**FTSJ3 pre-rRNA 2'-O-ribose RNA methyltransferase FTSJ3 in Gallus gallus [Q5ZKM1]**

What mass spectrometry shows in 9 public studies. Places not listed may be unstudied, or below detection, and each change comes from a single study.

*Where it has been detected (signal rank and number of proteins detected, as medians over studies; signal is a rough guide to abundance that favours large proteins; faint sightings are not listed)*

  midbrain | no. 1100 of 5800 (1 study)
  DT40 cells | no. 1100 of 5100 (2 studies, 990 to 1200)
  bursa of Fabricius (Gallus gallus with Reticuloendotheliosis virus) | no. 1300 of 5600 (1 study)
  chondrogenic micromass culture | no. 1500 of 5900 (1 study)
  embryonic fibroblasts | no. 1400 of 2300 (1 study)

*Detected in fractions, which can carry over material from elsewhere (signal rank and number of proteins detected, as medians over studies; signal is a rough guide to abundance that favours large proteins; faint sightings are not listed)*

  cultured cells, chromosome scaffold | no. 23 of 200 (2 studies, 22 to 24)
  DT40 cells, chromatin | no. 390 of 4200 (1 study)

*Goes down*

  chondrogenic micromass cultures from chicken embryonic limb bud chondroprogenitor cells | day 15 vs day 1 of chondrogenic culture | 2.9-fold (n=3)
  chondrogenic micromass cultures from chicken embryonic limb bud chondroprogenitor cells | day 6 vs day 1 of chondrogenic culture | 6.4-fold (n=3)

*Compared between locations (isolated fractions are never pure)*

  Gallus gallus embryo cells | migrasomes (collagen) vs cell body | 1.7-fold lower (n=3)
  Gallus gallus embryo cells | migrasomes (trypsin) vs cell body | 2-fold lower (n=2)